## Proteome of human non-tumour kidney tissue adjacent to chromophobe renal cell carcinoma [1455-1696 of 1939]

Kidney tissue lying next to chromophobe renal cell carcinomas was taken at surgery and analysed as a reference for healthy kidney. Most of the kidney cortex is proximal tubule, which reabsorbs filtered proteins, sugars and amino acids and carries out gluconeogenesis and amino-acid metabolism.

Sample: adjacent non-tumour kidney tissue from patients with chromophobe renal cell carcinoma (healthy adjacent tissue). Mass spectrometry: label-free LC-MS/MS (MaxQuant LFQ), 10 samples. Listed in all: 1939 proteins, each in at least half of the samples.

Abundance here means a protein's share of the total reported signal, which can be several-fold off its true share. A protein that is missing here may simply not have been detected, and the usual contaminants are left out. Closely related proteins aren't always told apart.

Twinfilin-2 (TWF2) [Q6IBS0]; 23 ppm
Vinexin (SORBS3) [O60504]; 23 ppm
Iodotyrosine deiodinase 1 (IYD) [Q6PHW0]; 23 ppm
PDZ and LIM domain protein 7 (PDLIM7) [Q9NR12]; 23 ppm
14 kDa phosphohistidine phosphatase (PHPT1) [Q9NRX4]; 23 ppm
Eukaryotic translation initiation factor 3 subunit G (EIF3G) [O75821]; 22 ppm
COP9 signalosome complex subunit 3 (COPS3) [Q9UNS2]; 22 ppm
EH domain-containing protein 3 (EHD3) [Q9NZN3]; 22 ppm
Protein transport protein Sec24C (SEC24C) [P53992]; 22 ppm
Copine-6 (CPNE6) [O95741]; 22 ppm
Crk-like protein (CRKL) [P46109]; 22 ppm
SPRY domain-containing protein 4 (SPRYD4) [Q8WW59]; 22 ppm
Mitochondrial carrier homolog 1 (MTCH1) [Q9NZJ7]; 22 ppm
Transportin-1 (TNPO1) [Q92973]; 22 ppm
Ubiquitin-conjugating enzyme E2 K (UBE2K) [P61086]; 22 ppm
Aminoacyl tRNA synthase complex-interacting multifunctional protein 1 (AIMP1) [Q12904]; 22 ppm
2-oxoadipate dehydrogenase complex component E1 (DHTKD1) [Q96HY7]; 22 ppm
Protein lin-7 homolog A (LIN7A) [O14910]; 22 ppm
Malonate--CoA ligase ACSF3, mitochondrial (ACSF3) [Q4G176]; 22 ppm
Transmembrane protein 205 (TMEM205) [Q6UW68]; 22 ppm
Serine/threonine-protein phosphatase PP1-beta catalytic subunit (PPP1CB) [P62140]; 22 ppm
Ras-related protein Rab-21 (RAB21) [Q9UL25]; 22 ppm
Malonyl-CoA decarboxylase, mitochondrial (MLYCD) [O95822]; 22 ppm
Coatomer subunit epsilon (COPE) [O14579]; 22 ppm
Mitochondrial Rho GTPase 2 (RHOT2) [Q8IXI1]; 22 ppm
Acidic leucine-rich nuclear phosphoprotein 32 family member E (ANP32E) [Q9BTT0]; 22 ppm
Vigilin (HDLBP) [Q00341]; 22 ppm
Eukaryotic translation initiation factor 3 subunit I (EIF3I) [Q13347]; 22 ppm
Alpha-N-acetylglucosaminidase (NAGLU) [P54802]; 22 ppm
Glycine--tRNA ligase (GARS1) [P41250]; 22 ppm
NADH dehydrogenase [ubiquinone] 1 beta subcomplex subunit 5, mitochondrial (NDUFB5) [O43674]; 22 ppm
Sterol 26-hydroxylase, mitochondrial (CYP27A1) [Q02318]; 22 ppm
Cytochrome c oxidase subunit 7A1, mitochondrial (COX7A1) [P24310]; 22 ppm
CD44 antigen (CD44) [P16070]; 21 ppm
Selenide, water dikinase 1 (SEPHS1) [P49903]; 21 ppm
Serine/threonine-protein kinase 24 (STK24) [Q9Y6E0]; 21 ppm
Cytoplasmic FMR1-interacting protein 2 (CYFIP2) [Q96F07]; 21 ppm
Transcription factor A, mitochondrial (TFAM) [Q00059]; 21 ppm
Large ribosomal subunit protein eL24 (RPL24) [P83731]; 21 ppm
26S proteasome non-ATPase regulatory subunit 9 (PSMD9) [O00233]; 21 ppm
Flotillin-1 (FLOT1) [O75955]; 21 ppm
Plasmalemma vesicle-associated protein (PLVAP) [Q9BX97]; 21 ppm
Coiled-coil-helix-coiled-coil-helix domain-containing protein 2 (CHCHD2/CHCHD2P9) [Q9Y6H1]; 21 ppm
Mitochondrial enolase superfamily member 1 (ENOSF1) [Q7L5Y1]; 21 ppm
Protein phosphatase 1 regulatory subunit 7 (PPP1R7) [Q15435]; 21 ppm
Desmin (DES) [P17661]; 21 ppm
5'-AMP-activated protein kinase subunit beta-1 (PRKAB1) [Q9Y478]; 21 ppm
Transforming growth factor beta-1-induced transcript 1 protein (TGFB1I1) [O43294]; 20 ppm
1-acyl-sn-glycerol-3-phosphate acyltransferase gamma (AGPAT3) [Q9NRZ7]; 20 ppm
LIM and cysteine-rich domains protein 1 (LMCD1) [Q9NZU5]; 20 ppm
Glucose-6-phosphate exchanger SLC37A4 (SLC37A4) [O43826]; 20 ppm
Small ribosomal subunit protein eS21 (RPS21) [P63220]; 20 ppm
DAZ-associated protein 1 (DAZAP1) [Q96EP5]; 20 ppm
SAP domain-containing ribonucleoprotein (SARNP) [P82979]; 20 ppm
High mobility group protein B2 (HMGB2) [P26583]; 20 ppm
Succinate dehydrogenase [ubiquinone] cytochrome b small subunit, mitochondrial (SDHD) [O14521]; 20 ppm
Kallistatin (SERPINA4) [P29622]; 20 ppm
Cathepsin S (CTSS) [P25774]; 20 ppm
COP9 signalosome complex subunit 4 (COPS4) [Q9BT78]; 20 ppm
Vacuolar protein sorting-associated protein 4A (VPS4A) [Q9UN37]; 20 ppm
Elongin-B (ELOB) [Q15370]; 20 ppm
UBX domain-containing protein 1 (UBXN1) [Q04323]; 20 ppm
Caveolae-associated protein 2 (CAVIN2) [O95810]; 20 ppm
Mitochondrial import inner membrane translocase subunit Tim10 (TIMM10) [P62072]; 20 ppm
Eukaryotic translation initiation factor 3 subunit E (EIF3E) [P60228]; 20 ppm
Bleomycin hydrolase (BLMH) [Q13867]; 20 ppm
Oxysterol-binding protein-related protein 8 (OSBPL8) [Q9BZF1]; 20 ppm
Heterogeneous nuclear ribonucleoprotein H2 (HNRNPH2) [P55795]; 20 ppm
Eukaryotic translation initiation factor 5 (EIF5) [P55010]; 20 ppm
Calcium-binding protein 39 (CAB39) [Q9Y376]; 20 ppm
Xaa-Pro aminopeptidase 1 (XPNPEP1) [Q9NQW7]; 20 ppm
LRP chaperone MESD (MESD) [Q14696]; 19 ppm
[Pyruvate dehydrogenase [acetyl-transferring]]-phosphatase 1, mitochondrial (PDP1) [Q9P0J1]; 19 ppm
Adipocyte enhancer-binding protein 1 (AEBP1) [Q8IUX7]; 19 ppm
Protein 4.1 (EPB41) [P11171]; 19 ppm
HCLS1-binding protein 3 (HS1BP3) [Q53T59]; 19 ppm
BAR/IMD domain-containing adapter protein 2 (BAIAP2) [Q9UQB8]; 19 ppm
Band 4.1-like protein 2 (EPB41L2) [O43491]; 19 ppm
Large ribosomal subunit protein uL15 (RPL27A) [P46776]; 19 ppm
Endoplasmic reticulum metallopeptidase 1 (ERMP1) [Q7Z2K6]; 19 ppm
Protein FAM107B (FAM107B) [Q9H098]; 19 ppm
UDP-glucose:glycoprotein glucosyltransferase 1 (UGGT1) [Q9NYU2]; 19 ppm
Fascin (FSCN1) [Q16658]; 19 ppm
Lysine--tRNA ligase (KARS1) [Q15046]; 19 ppm
5-oxoprolinase (OPLAH) [O14841]; 19 ppm
Ubiquitin carboxyl-terminal hydrolase isozyme L3 (UCHL3) [P15374]; 19 ppm
Ras GTPase-activating protein-binding protein 2 (G3BP2) [Q9UN86]; 19 ppm
Iron-sulfur cluster assembly factor IBA57, mitochondrial (IBA57) [Q5T440]; 19 ppm
Plasma membrane calcium-transporting ATPase 4 (ATP2B4/ATP2B3) [P23634]; 19 ppm
Protein LYRIC (MTDH) [Q86UE4]; 19 ppm
RNA-binding protein Musashi homolog 2 (MSI2) [Q96DH6]; 19 ppm
Coronin-1C (CORO1C) [Q9ULV4]; 19 ppm
ELAV-like protein 1 (ELAVL1) [Q15717]; 19 ppm
NADH-ubiquinone oxidoreductase chain 5 (MT-ND5) [P03915]; 19 ppm
C-Jun-amino-terminal kinase-interacting protein 4 (SPAG9) [O60271]; 18 ppm
Secretory carrier-associated membrane protein 1 (SCAMP1) [O15126]; 18 ppm
Kinesin-like protein KIF13B (KIF13B) [Q9NQT8]; 18 ppm
Glutaredoxin-3 (GLRX3) [O76003]; 18 ppm
Microtubule-actin cross-linking factor 1, isoforms 1/2/3/4/5 (MACF1) [Q9UPN3]; 18 ppm
Glucose-6-phosphate 1-dehydrogenase (G6PD) [P11413]; 18 ppm
Atypical kinase COQ8A, mitochondrial (COQ8A) [Q8NI60]; 18 ppm
Spectrin alpha chain, erythrocytic 1 (SPTA1) [P02549]; 18 ppm
Thyroid receptor-interacting protein 6 (TRIP6) [Q15654]; 18 ppm
Tight junction protein 2 (TJP2) [Q9UDY2]; 18 ppm
Synaptopodin-2 (SYNPO2) [Q9UMS6]; 18 ppm
ADP-ribosylation factor-like protein 8B (ARL8B) [Q9NVJ2]; 18 ppm
26S proteasome non-ATPase regulatory subunit 12 (PSMD12) [O00232]; 18 ppm
Vesicle-associated membrane protein 3 (VAMP3) [Q15836]; 18 ppm
Ras-related protein Rab-8A (RAB8A) [P61006]; 18 ppm
Leucine-rich repeat-containing protein 59 (LRRC59) [Q96AG4]; 18 ppm
Eukaryotic initiation factor 4A-III (EIF4A3) [P38919]; 18 ppm
Integrin alpha-V (ITGAV) [P06756]; 18 ppm
Large ribosomal subunit protein eL20 (RPL18A) [Q02543]; 18 ppm
Isoleucine--tRNA ligase, cytoplasmic (IARS1) [P41252]; 18 ppm
Peptidyl-prolyl cis-trans isomerase NIMA-interacting 1 (PIN1) [Q13526]; 18 ppm
Cadherin-related family member 5 (CDHR5) [Q9HBB8]; 18 ppm
Glutathione S-transferase LANCL1 (LANCL1) [O43813]; 18 ppm
Palmitoyl-protein thioesterase 1 (PPT1) [P50897]; 18 ppm
Echinoderm microtubule-associated protein-like 2 (EML2) [O95834]; 17 ppm
Acyl-CoA dehydrogenase family member 10 (ACAD10) [Q6JQN1]; 17 ppm
Synaptosomal-associated protein 23 (SNAP23) [O00161]; 17 ppm
Alternative protein MKKS (MKKS) [Q9HB66]; 17 ppm
PALM2-AKAP2 fusion protein (PALM2AKAP2) [Q9Y2D5]; 17 ppm
GTPase KRas (KRAS) [P01116]; 17 ppm
FAST kinase domain-containing protein 4 (TBRG4) [Q969Z0]; 17 ppm
Eukaryotic translation initiation factor 3 subunit L (EIF3L) [Q9Y262]; 17 ppm
LIM domain only protein 7 (LMO7) [Q8WWI1]; 17 ppm
Chloride intracellular channel protein 5 (CLIC5) [Q9NZA1]; 17 ppm
AP-1 complex subunit mu-1 (AP1M1) [Q9BXS5]; 17 ppm
Collagen alpha-1(III) chain (COL3A1) [P02461]; 17 ppm
Coagulation factor XII (F12) [P00748]; 17 ppm
Epidermal growth factor receptor substrate 15-like 1 (EPS15L1) [Q9UBC2]; 17 ppm
Four and a half LIM domains protein 2 (FHL2) [Q14192]; 17 ppm
Cadherin-6 (CDH6) [P55285]; 17 ppm
UDP-glucuronosyltransferase 1A6 (UGT1A6) [P19224]; 17 ppm
Poly [ADP-ribose] polymerase 1 (PARP1) [P09874]; 17 ppm
Ankyrin-2 (ANK2) [Q01484]; 17 ppm
Complement C4-A (C4A) [P0C0L4]; 17 ppm
PEST proteolytic signal-containing nuclear protein (PCNP) [Q8WW12]; 16 ppm
NADPH:adrenodoxin oxidoreductase, mitochondrial (FDXR) [P22570]; 16 ppm
Leucine-rich alpha-2-glycoprotein (LRG1) [P02750]; 16 ppm
NADH-ubiquinone oxidoreductase chain 2 (MT-ND2) [P03891]; 16 ppm
NAD-dependent protein deacylase sirtuin-5, mitochondrial (SIRT5) [Q9NXA8]; 16 ppm
Splicing factor 3B subunit 2 (SF3B2) [Q13435]; 16 ppm
Plexin-B2 (PLXNB2) [O15031]; 16 ppm
tRNA methyltransferase 10 homolog C (TRMT10C) [Q7L0Y3]; 16 ppm
Extended synaptotagmin-1 (ESYT1) [Q9BSJ8]; 16 ppm
Biliverdin reductase A (BLVRA) [P53004]; 16 ppm
Mitochondrial carnitine/acylcarnitine carrier protein (SLC25A20) [O43772]; 16 ppm
Reticulocalbin-1 (RCN1) [Q15293]; 16 ppm
Dimethylaniline monooxygenase [N-oxide-forming] 4 (FMO4) [P31512]; 16 ppm
Mitochondrial import inner membrane translocase subunit TIM44 (TIMM44) [O43615]; 16 ppm
SLC35A4 upstream open reading frame protein (SLC35A4) [L0R6Q1]; 16 ppm
Large ribosomal subunit protein eL27 (RPL27) [P61353]; 16 ppm
Sec1 family domain-containing protein 1 (SCFD1) [Q8WVM8]; 16 ppm
Desmoplakin (DSP) [P15924]; 16 ppm
Protein S100-A1 (S100A1) [P23297]; 16 ppm
Core histone macro-H2A.2 (MACROH2A2) [Q9P0M6]; 16 ppm
Laminin subunit alpha-4 (LAMA4) [Q16363]; 16 ppm
Solute carrier family 22 member 12 (SLC22A12) [Q96S37]; 16 ppm
Haloacid dehalogenase-like hydrolase domain-containing 5 (HDHD5) [Q9BXW7]; 16 ppm
Utrophin (UTRN) [P46939]; 16 ppm
Acyl-protein thioesterase 2 (LYPLA2) [O95372]; 16 ppm
Nucleoside diphosphate kinase 3 (NME3) [Q13232]; 16 ppm
Protein S100-A4 (S100A4) [P26447]; 16 ppm
GMP reductase 2 (GMPR2) [Q9P2T1]; 16 ppm
Beta-2-syntrophin (SNTB2) [Q13425]; 16 ppm
55 kDa erythrocyte membrane protein (MPP1) [Q00013]; 16 ppm
Cytoplasmic dynein 1 light intermediate chain 2 (DYNC1LI2) [O43237]; 15 ppm
Cysteine desulfurase (NFS1) [Q9Y697]; 15 ppm
26S proteasome non-ATPase regulatory subunit 7 (PSMD7) [P51665]; 15 ppm
m-AAA protease-interacting protein 1, mitochondrial (MAIP1) [Q8WWC4]; 15 ppm
Small ribosomal subunit protein mS23 (MRPS23) [Q9Y3D9]; 15 ppm
BolA-like protein 2 (BOLA2) [Q9H3K6]; 15 ppm
26S proteasome non-ATPase regulatory subunit 6 (PSMD6) [Q15008]; 15 ppm
Legumain (LGMN) [Q99538]; 15 ppm
Ribose-phosphate pyrophosphokinase 2 (PRPS2) [P11908]; 15 ppm
Coatomer subunit zeta-1 (COPZ1) [P61923]; 15 ppm
Torsin-1A-interacting protein 1 (TOR1AIP1) [Q5JTV8]; 15 ppm
Pyroglutamyl-peptidase 1 (PGPEP1) [Q9NXJ5]; 15 ppm
Hepatoma-derived growth factor-related protein 3 (HDGFL3) [Q9Y3E1]; 15 ppm
Phosphatidylinositol 5-phosphate 4-kinase type-2 gamma (PIP4K2C) [Q8TBX8]; 15 ppm
Tubulin-folding cofactor B (TBCB) [Q99426]; 15 ppm
Solute carrier family 13 member 2 (SLC13A2) [Q13183]; 15 ppm
Splicing factor 3B subunit 3 (SF3B3) [Q15393]; 15 ppm
Aspartyl/asparaginyl beta-hydroxylase (ASPH) [Q12797]; 15 ppm
Carbonyl reductase [NADPH] 3 (CBR3) [O75828]; 15 ppm
Mitochondrial disaggregase (CLPB) [Q9H078]; 15 ppm
Gamma-soluble NSF attachment protein (NAPG) [Q99747]; 15 ppm
Cystatin-C (CST3) [P01034]; 15 ppm
Solute carrier family 2, facilitated glucose transporter member 5 (SLC2A5) [P22732]; 15 ppm
[Pyruvate dehydrogenase (acetyl-transferring)] kinase isozyme 2, mitochondrial (PDK2) [Q15119]; 14 ppm
Retinol-binding protein 1 (RBP1) [P09455]; 14 ppm
Sorting nexin-27 (SNX27) [Q96L92]; 14 ppm
5'-nucleotidase (NT5E) [P21589]; 14 ppm
Kynurenine formamidase (AFMID) [Q63HM1]; 14 ppm
Sodium/glucose cotransporter 1 (SLC5A1) [P13866]; 14 ppm
MOB kinase activator 1A (MOB1A/MOB1B) [Q9H8S9]; 14 ppm
Solute carrier organic anion transporter family member 4C1 (SLCO4C1) [Q6ZQN7]; 14 ppm
Lysosome membrane protein 2 (SCARB2) [Q14108]; 14 ppm
Protein arginine N-methyltransferase 5 (PRMT5) [O14744]; 14 ppm
m7GpppX diphosphatase (DCPS) [Q96C86]; 14 ppm
Outer mitochondrial transmembrane helix translocase (ATAD1) [Q8NBU5]; 14 ppm
Small ribosomal subunit protein mS35 (MRPS35) [P82673]; 14 ppm
Adenosine kinase (ADK) [P55263]; 14 ppm
Probable ATP-dependent RNA helicase DDX5 (DDX5) [P17844]; 14 ppm
Endoplasmic reticulum-Golgi intermediate compartment protein 1 (ERGIC1) [Q969X5]; 14 ppm
Protein phosphatase 1 regulatory subunit 12A (PPP1R12A) [O14974]; 14 ppm
Epsin-1 (EPN1) [Q9Y6I3]; 14 ppm
Splicing factor 1 (SF1) [Q15637]; 14 ppm
Endoglin (ENG) [P17813]; 14 ppm
Calmin (CLMN) [Q96JQ2]; 14 ppm
S-adenosylhomocysteine hydrolase-like protein 1 (AHCYL1) [O43865]; 14 ppm
Cystathionine gamma-lyase (CTH) [P32929]; 14 ppm
Sorting nexin-9 (SNX9) [Q9Y5X1]; 14 ppm
Adapter molecule crk (CRK) [P46108]; 14 ppm
26S proteasome non-ATPase regulatory subunit 5 (PSMD5) [Q16401]; 13 ppm
Actin-related protein 2/3 complex subunit 4 (ARPC4) [P59998]; 13 ppm
Histone-binding protein RBBP7 (RBBP7) [Q16576]; 13 ppm
THUMP domain-containing protein 1 (THUMPD1) [Q9NXG2]; 13 ppm
NADH dehydrogenase [ubiquinone] iron-sulfur protein 5 (NDUFS5) [O43920]; 13 ppm
Mitochondrial import inner membrane translocase subunit Tim8 A (TIMM8A) [O60220]; 13 ppm
Tumor susceptibility gene 101 protein (TSG101) [Q99816]; 13 ppm
Coiled-coil domain-containing protein 22 (CCDC22) [O60826]; 13 ppm
Ribosomal protein uL24-like (RPL26L1/RPL26) [Q9UNX3]; 13 ppm
Alpha-N-acetylgalactosaminidase (NAGA) [P17050]; 13 ppm
Sorting nexin-4 (SNX4) [O95219]; 13 ppm
Thioredoxin reductase 1, cytoplasmic (TXNRD1) [Q16881]; 13 ppm
Intercellular adhesion molecule 1 (ICAM1) [P05362]; 13 ppm
26S proteasome non-ATPase regulatory subunit 3 (PSMD3) [O43242]; 13 ppm
Multidrug and toxin extrusion protein 1 (SLC47A1) [Q96FL8]; 13 ppm
Tubulin--tyrosine ligase-like protein 12 (TTLL12) [Q14166]; 13 ppm
Vesicle-associated membrane protein 8 (VAMP8) [Q9BV40]; 13 ppm
Thioredoxin domain-containing protein 12 (TXNDC12) [O95881]; 13 ppm
Regulator of microtubule dynamics protein 1 (RMDN1) [Q96DB5]; 13 ppm
Heterogeneous nuclear ribonucleoprotein F (HNRNPF) [P52597]; 13 ppm
Bisphosphoglycerate mutase (BPGM) [P07738]; 13 ppm
Serine beta-lactamase-like protein LACTB, mitochondrial (LACTB) [P83111]; 13 ppm
Tubulin beta-4A chain (TUBB4A) [P04350]; 13 ppm
Tyrosine--tRNA ligase, cytoplasmic (YARS1) [P54577]; 13 ppm
Nicotinamide phosphoribosyltransferase (NAMPT) [P43490]; 13 ppm
AH receptor-interacting protein (AIP) [O00170]; 13 ppm